== Gallus gallus GEMIN2, Gem-associated protein 2 [Q5ZJH1] ==

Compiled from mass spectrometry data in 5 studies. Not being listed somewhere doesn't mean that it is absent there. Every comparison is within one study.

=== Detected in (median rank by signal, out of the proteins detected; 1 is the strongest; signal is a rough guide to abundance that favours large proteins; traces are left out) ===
chondrogenic micromass culture | rank 1900 of 5900 (1 study)
DT40 cells | rank 2300 of 5100 (2 studies, 2100 to 2400)
brain | rank 2900 of 6300 (1 study)
midbrain | rank 3100 of 5800 (1 study)

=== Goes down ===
day 15 vs day 1 of chondrogenic culture [chondrogenic micromass cultures from chicken embryonic limb bud chondroprogenitor cells]: 1.7x (n=3)
day 6 vs day 1 of chondrogenic culture [chondrogenic micromass cultures from chicken embryonic limb bud chondroprogenitor cells]: 2.1x (n=3)